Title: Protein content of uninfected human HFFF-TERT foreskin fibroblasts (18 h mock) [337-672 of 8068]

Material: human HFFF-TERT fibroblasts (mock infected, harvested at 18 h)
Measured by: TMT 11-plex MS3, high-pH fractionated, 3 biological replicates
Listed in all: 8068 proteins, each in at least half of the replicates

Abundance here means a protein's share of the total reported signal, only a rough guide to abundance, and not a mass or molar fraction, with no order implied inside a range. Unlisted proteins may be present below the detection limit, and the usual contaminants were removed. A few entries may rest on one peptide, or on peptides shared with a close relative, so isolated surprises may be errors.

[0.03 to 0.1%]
ABCE1 (ATP-binding cassette sub-family E member 1); ABCF1 (ATP-binding cassette sub-family F member 1); ABCF2 (ATP-binding cassette sub-family F member 2); ACAA2 (3-ketoacyl-CoA thiolase, mitochondrial); ACADVL (Very long-chain specific acyl-CoA dehydrogenase, mitochondrial); ACO1 (Cytoplasmic aconitate hydratase); ACSL3 (Fatty acid CoA ligase Acsl3); ACTR2 (Actin-related protein 2); ACTR3 (Actin-related protein 3); AHCTF1 (Protein ELYS); AHCY (Adenosylhomocysteinase); AKAP13 (A-kinase anchor protein 13); AKAP9 (A-kinase anchor protein 9); AKR1B1 (Aldo-keto reductase family 1 member B1); ALCAM (CD166 antigen); ALDH18A1 (Delta-1-pyrroline-5-carboxylate synthase); ALDH1L2 (Mitochondrial 10-formyltetrahydrofolate dehydrogenase).
ALDH7A1 (Alpha-aminoadipic semialdehyde dehydrogenase); ANLN (Anillin); ANPEP (Aminopeptidase N); ANXA4 (Annexin A4); AP3B1 (AP-3 complex subunit beta-1); AP3D1 (AP-3 complex subunit delta-1); ARHGAP35 (Rho GTPase-activating protein 35); ARHGDIA (Rho GDP-dissociation inhibitor 1); ARHGEF2 (Rho guanine nucleotide exchange factor 2); ARPC2 (Actin-related protein 2/3 complex subunit 2); ARPC3 (Actin-related protein 2/3 complex subunit 3); ASNS (Asparagine synthetase [glutamine-hydrolyzing]); ASPH (Aspartyl/asparaginyl beta-hydroxylase); ATL3 (Atlastin-3); ATP1A1 (Sodium/potassium-transporting ATPase subunit alpha-1); ATP2B4 (Plasma membrane calcium-transporting ATPase 4); BASP1 (Brain acid soluble protein 1).
BAZ1B (Tyrosine-protein kinase BAZ1B); BCAP31 (B-cell receptor-associated protein 31); BCLAF1 (Bcl-2-associated transcription factor 1); BOD1L1 (Biorientation of chromosomes in cell division protein 1-like 1); BZW1 (eIF5-mimic protein 2); CACYBP (Calcyclin-binding protein); CAPN1 (Calpain-1 catalytic subunit); CAPN2 (Calpain-2 catalytic subunit); CAPZB (F-actin-capping protein subunit beta); CARS1 (Cysteine--tRNA ligase, cytoplasmic); CAV1 (Caveolin-1); CAVIN3 (Caveolae-associated protein 3); CBR1 (Carbonyl reductase [NADPH] 1); CCAR2 (Cell cycle and apoptosis regulator protein 2); CCT6A (T-complex protein 1 subunit zeta); CDC37 (Hsp90 co-chaperone Cdc37); CDC42BPB (Serine/threonine-protein kinase MRCK beta).
CEP170 (Centrosomal protein of 170 kDa); CHD4 (Chromodomain-helicase-DNA-binding protein 4); CLASP1 (CLIP-associating protein 1); CLIC1 (Chloride intracellular channel protein 1); CNOT1 (CCR4-NOT transcription complex subunit 1); COBLL1 (Cordon-bleu protein-like 1); COL11A1 (Collagen alpha-1(XI) chain); CSDE1 (Cold shock domain-containing protein E1); CSE1L (Exportin-2); CSRP1 (Cysteine and glycine-rich protein 1); CTNNB1 (Catenin beta-1); CTTN (Src substrate cortactin); DARS1 (Aspartate--tRNA ligase, cytoplasmic); DBN1 (Drebrin); DCTN1 (Dynactin subunit 1); DDX39B (Spliceosome RNA helicase DDX39B); DDX46 (Probable ATP-dependent RNA helicase DDX46).
DDX5 (Probable ATP-dependent RNA helicase DDX5); DDX6 (Probable ATP-dependent RNA helicase DDX6); DHX15 (ATP-dependent RNA helicase DHX15); DIAPH1 (Protein diaphanous homolog 1); DLD (Dihydrolipoyl dehydrogenase, mitochondrial); DNAJC13 (DnaJ homolog subfamily C member 13); DNM1L (Dynamin-1-like protein); DNMT1 (DNA (cytosine-5)-methyltransferase 1); DOCK10 (Dedicator of cytokinesis protein 10); DOCK7 (Dedicator of cytokinesis protein 7); DYNC1LI1 (Cytoplasmic dynein 1 light intermediate chain 1); ECPAS (Proteasome adapter and scaffold protein ECM29); EEF1B2 (Elongation factor 1-beta); EFTUD2 (116 kDa U5 small nuclear ribonucleoprotein component); EIF2S1 (Eukaryotic translation initiation factor 2 subunit 1); EIF2S3 (Eukaryotic translation initiation factor 2 subunit 3); EIF3B (Eukaryotic translation initiation factor 3 subunit B).
EIF3D (Eukaryotic translation initiation factor 3 subunit D); EIF3G (Eukaryotic translation initiation factor 3 subunit G); EIF3L (Eukaryotic translation initiation factor 3 subunit L); EIF4A1 (Eukaryotic initiation factor 4A-I); EIF4A2 (Eukaryotic initiation factor 4A-II); EIF4G2 (Eukaryotic translation initiation factor 4 gamma 2); EIF5 (Eukaryotic translation initiation factor 5); EIF5A (Eukaryotic translation initiation factor 5A-1); ERBIN (Erbin); ERC1 (ELKS/Rab6-interacting/CAST family member 1); ESYT1 (Extended synaptotagmin-1); ETF1 (Eukaryotic peptide chain release factor subunit 1); FAM114A1 (Protein NOXP20); FAM120A (Constitutive coactivator of PPAR-gamma-like protein 1); FAT1 (Protocadherin Fat 1); FBLN1 (Fibulin-1); FH (Fumarate hydratase, mitochondrial).
FKBP9 (Peptidyl-prolyl cis-trans isomerase FKBP9); FUBP1 (Far upstream element-binding protein 1); G6PD (Glucose-6-phosphate 1-dehydrogenase); GART (Trifunctional purine biosynthetic protein adenosine-3); GBE1 (1,4-alpha-glucan-branching enzyme); GDI1 (Rab GDP dissociation inhibitor alpha); GFPT1 (Glutamine--fructose-6-phosphate aminotransferase [isomerizing] 1); GIGYF2 (GRB10-interacting GYF protein 2); GLG1 (Golgi apparatus protein 1); GLOD4 (Glyoxalase domain-containing protein 4); GLS (Glutaminase kidney isoform, mitochondrial); GMPS (GMP synthase [glutamine-hydrolyzing]); GPI (Glucose-6-phosphate isomerase); GTF2I (General transcription factor II-I); H1-5 (Histone H1.5); H2AX (Histone H2AX); HADHB (Trifunctional enzyme subunit beta, mitochondrial).
HCFC1 (Host cell factor 1); HDGF (Hepatoma-derived growth factor); HECTD1 (E3 ubiquitin-protein ligase HECTD1); HGS (Hepatocyte growth factor-regulated tyrosine kinase substrate); HMGB1 (High mobility group protein B1); HNRNPA1 (Heterogeneous nuclear ribonucleoprotein A1); HNRNPC (Heterogeneous nuclear ribonucleoproteins C1/C2); HNRNPD (Heterogeneous nuclear ribonucleoprotein D0); HNRNPH1 (Heterogeneous nuclear ribonucleoprotein H); HNRNPUL1 (Heterogeneous nuclear ribonucleoprotein U-like protein 1); HP1BP3 (Heterochromatin protein 1-binding protein 3); HSD17B4 (Peroxisomal multifunctional enzyme type 2); HSPA2 (Heat shock-related 70 kDa protein 2); IDH1 (Isocitrate dehydrogenase [NADP] cytoplasmic); IDH2 (Isocitrate dehydrogenase [NADP], mitochondrial); IFI16 (Gamma-interferon-inducible protein 16); IGF2BP3 (Insulin-like growth factor 2 mRNA-binding protein 3).
IKBIP (Inhibitor of nuclear factor kappa-B kinase-interacting protein); ILF2 (Interleukin enhancer-binding factor 2); IMPDH2 (Inosine-5'-monophosphate dehydrogenase 2); KARS1 (Lysine--tRNA ligase); KLC1 (Kinesin light chain 1); KPNB1 (Importin subunit beta-1); LAMB2 (Laminin subunit beta-2); LAP3 (Cytosol aminopeptidase); LARP1 (La-related protein 1); LDHB (L-lactate dehydrogenase B chain); LMCD1 (LIM and cysteine-rich domains protein 1); LONP1 (Lon protease homolog, mitochondrial); LRRFIP1 (Leucine-rich repeat flightless-interacting protein 1); LTA4H (Leukotriene A-4 hydrolase); LTBP1 (Latent-transforming growth factor beta-binding protein 1); MAGED2 (Melanoma-associated antigen D2); MCM2 (DNA replication licensing factor MCM2).
MCM3 (DNA replication licensing factor MCM3); MCM4 (DNA replication licensing factor MCM4); MCM5 (DNA replication licensing factor MCM5); MCM6 (DNA replication licensing factor MCM6); MCM7 (DNA replication licensing factor MCM7); MDH1 (Malate dehydrogenase, cytoplasmic); MIF (Macrophage migration inhibitory factor); MME (Neprilysin); MSH6 (DNA mismatch repair protein Msh6); MTDH (Protein LYRIC); MTREX (Exosome RNA helicase MTR4); MYBBP1A (Myb-binding protein 1A); MYO18A (Unconventional myosin-XVIIIa); MYO6 (Unconventional myosin-VI); MYO9B (Unconventional myosin-IXb); NANS (N-acetylneuraminate-9-phosphate synthase); NAP1L1 (Nucleosome assembly protein 1-like 1).
NARS1 (Asparagine--tRNA ligase, cytoplasmic); NIBAN1 (Protein Niban 1); NIBAN2 (Protein Niban 2); NNT (NAD(P) transhydrogenase, mitochondrial); NOMO2 (BOS complex subunit NOMO2); NPEPPS (Puromycin-sensitive aminopeptidase); NQO1 (NAD(P)H dehydrogenase [quinone] 1); NSUN2 (RNA cytosine C(5)-methyltransferase NSUN2); NUDC (Nuclear migration protein nudC); NUP153 (Nuclear pore complex protein Nup153); NUP214 (Nuclear pore complex protein Nup214); NUP93 (Nuclear pore complex protein Nup93); NUP98 (Nuclear pore complex protein Nup98-Nup96); OLA1 (Obg-like ATPase 1); OPTN (Optineurin); PAPSS2 (Bifunctional 3'-phosphoadenosine 5'-phosphosulfate synthase 2); PARK7 (Parkinson disease protein 7).
PCBP3 (Poly(rC)-binding protein 3); PCK2 (Phosphoenolpyruvate carboxykinase [GTP], mitochondrial); PDCD11 (Protein RRP5 homolog); PDLIM1 (PDZ and LIM domain protein 1); PDLIM5 (PDZ and LIM domain protein 5); PDS5B (Sister chromatid cohesion protein PDS5 homolog B); PFKL (ATP-dependent 6-phosphofructokinase, liver type); PGD (6-phosphogluconate dehydrogenase, decarboxylating); PGM1 (Phosphoglucomutase-1); PGM3 (Phosphoacetylglucosamine mutase); PITRM1 (Presequence protease, mitochondrial); PLOD1 (Procollagen-lysine,2-oxoglutarate 5-dioxygenase 1); PLXNB2 (Plexin-B2); PNN (Pinin); POLR2A (DNA-directed RNA polymerase II subunit RPB1); PPFIBP1 (Liprin-beta-1); PPP1CA (Serine/threonine-protein phosphatase PP1-alpha catalytic subunit).
PRDX5 (Peroxiredoxin-5, mitochondrial); PREP (Prolyl endopeptidase); PRMT1 (Protein arginine N-methyltransferase 1); PRPF6 (Pre-mRNA-processing factor 6); PSAP (Prosaposin); PSMA1 (Proteasome subunit alpha type-1); PSMA5 (Proteasome subunit alpha type-5); PSMA6 (Proteasome subunit alpha type-6); PSMC1 (26S proteasome regulatory subunit 4); PSMC3 (26S proteasome regulatory subunit 6A); PSMC5 (26S proteasome regulatory subunit 8); PSMD11 (26S proteasome non-ATPase regulatory subunit 11); PSMD12 (26S proteasome non-ATPase regulatory subunit 12); PSMD3 (26S proteasome non-ATPase regulatory subunit 3); PSME1 (Proteasome activator complex subunit 1); PSPC1 (Paraspeckle component 1); PTK7 (Inactive tyrosine-protein kinase 7).
PUF60 (Poly(U)-binding-splicing factor PUF60); QARS1 (Glutamine--tRNA ligase); RAB1A (Ras-related protein Rab-1A); RAB3GAP2 (Rab3 GTPase-activating protein non-catalytic subunit); RAB7A (Ras-related protein Rab-7a); RACK1 (Small ribosomal subunit protein RACK1); RBM25 (RNA-binding protein 25); RCN1 (Reticulocalbin-1); RECQL (ATP-dependent DNA helicase Q1); RIF1 (Telomere-associated protein RIF1); RNF213 (E3 ubiquitin-protein ligase RNF213); RPL10 (Large ribosomal subunit protein uL16); RPL10A (Large ribosomal subunit protein uL1); RPL12 (Large ribosomal subunit protein uL11); RPL13 (Large ribosomal subunit protein eL13); RPL13A (Large ribosomal subunit protein uL13); RPL17 (Large ribosomal subunit protein uL22).
RPL18A (Large ribosomal subunit protein eL20); RPL21 (Large ribosomal subunit protein eL21); RPL23 (Large ribosomal subunit protein uL14); RPL23A (Large ribosomal subunit protein uL23); RPL31 (Large ribosomal subunit protein eL31); RPL34 (Large ribosomal subunit protein eL34); RPL35A (Large ribosomal subunit protein eL33); RPL6 (Large ribosomal subunit protein eL6); RPL7 (Large ribosomal subunit protein uL30); RPL8 (Large ribosomal subunit protein uL2); RPL9 (Large ribosomal subunit protein uL6); RPLP0 (Large ribosomal subunit protein uL10); RPS11 (Small ribosomal subunit protein uS17); RPS16 (Small ribosomal subunit protein uS9); RPS17 (Small ribosomal subunit protein eS17); RPS3A (Small ribosomal subunit protein eS1); RPS5 (Small ribosomal subunit protein uS7).
RPS6 (Small ribosomal subunit protein eS6); RRM1 (Ribonucleoside-diphosphate reductase large subunit); RSL1D1 (Ribosomal L1 domain-containing protein 1); RTCB (RNA-splicing ligase RtcB homolog); RUVBL2 (RuvB-like 2); S100A6 (Protein S100-A6); SAE1 (SUMO-activating enzyme subunit 1); SARS1 (Serine--tRNA ligase, cytoplasmic); SART1 (U4/U6.U5 tri-snRNP-associated protein 1); SCFD1 (Sec1 family domain-containing protein 1); SCP2 (Sterol carrier protein 2); SEC23A (Protein transport protein Sec23A); SEC23IP (SEC23-interacting protein); SEC24D (Protein transport protein Sec24D); SEPTIN7 (Septin-7); SERBP1 (SERPINE1 mRNA-binding protein 1); SERPINB6 (Serpin B6).
SF3A1 (Splicing factor 3A subunit 1); SF3B3 (Splicing factor 3B subunit 3); SHMT2 (Serine hydroxymethyltransferase, mitochondrial); SLC3A2 (Amino acid transporter heavy chain SLC3A2); SMARCA1 (SWI/SNF-related matrix-associated actin-dependent regulator of chromatin subfamily A member 1); SMARCA4 (SWI/SNF-related matrix-associated actin-dependent regulator of chromatin subfamily A member 4); SMARCC2 (SWI/SNF complex subunit SMARCC2); SMCHD1 (Structural maintenance of chromosomes flexible hinge domain-containing protein 1); SNX6 (Sorting nexin-6); SON (Protein SON); SPAG9 (C-Jun-amino-terminal kinase-interacting protein 4); SPATS2L (SPATS2-like protein); SPECC1L (Cytospin-A); SRP54 (Signal recognition particle subunit SRP54); SRP68 (Signal recognition particle subunit SRP68); SRP72 (Signal recognition particle subunit SRP72); SRRM2 (Serine/arginine repetitive matrix protein 2).
SSB (Lupus La protein); SSRP1 (FACT complex subunit SSRP1); ST13 (Hsc70-interacting protein); STAT1 (Signal transducer and activator of transcription 1-alpha/beta); STK10 (Serine/threonine-protein kinase 10); SUPT16H (FACT complex subunit SPT16); SWAP70 (Switch-associated protein 70); SYNE2 (Nesprin-2); SYNPO2 (Synaptopodin-2); TCERG1 (Transcription elongation regulator 1); TFRC (Transferrin receptor protein 1); TGM2 (Protein-glutamine gamma-glutamyltransferase 2); THRAP3 (Thyroid hormone receptor-associated protein 3); TMPO (Lamina-associated polypeptide 2, isoform alpha); TNPO1 (Transportin-1); TNS1 (Tensin-1); TNS3 (Tensin-3).
TOMM70 (Mitochondrial import receptor subunit TOM70); TOP1 (DNA topoisomerase 1); TOP2A (DNA topoisomerase 2-alpha); TPP2 (Tripeptidyl-peptidase 2); TUFM (Elongation factor Tu, mitochondrial); TXN (Thioredoxin); TXNDC5 (Thioredoxin domain-containing protein 5); UBAP2L (Ubiquitin-associated protein 2-like); UPF1 (Regulator of nonsense transcripts 1); USO1 (General vesicular transport factor p115); USP14 (Ubiquitin carboxyl-terminal hydrolase 14); USP5 (Ubiquitin carboxyl-terminal hydrolase 5); USP7 (Ubiquitin carboxyl-terminal hydrolase 7); VAPA (Vesicle-associated membrane protein-associated protein A); VARS1 (Valine--tRNA ligase); VASP (Vasodilator-stimulated phosphoprotein); VDAC1 (Non-selective voltage-gated ion channel VDAC1).
VDAC2 (Non-selective voltage-gated ion channel VDAC2); VPS13C (Intermembrane lipid transfer protein VPS13C); VPS35 (Vacuolar protein sorting-associated protein 35); WARS1 (Tryptophan--tRNA ligase, cytoplasmic); WASHC2A (WASH complex subunit 2A); WNT5A (Protein Wnt-5a); XPO1 (Exportin-1); XRN2 (5'-3' exoribonuclease 2); YLPM1 (YLP motif-containing protein 1); YWHAG (14-3-3 protein gamma); YWHAH (14-3-3 protein eta); YWHAQ (14-3-3 protein theta); ZNF638 (Zinc finger protein 638).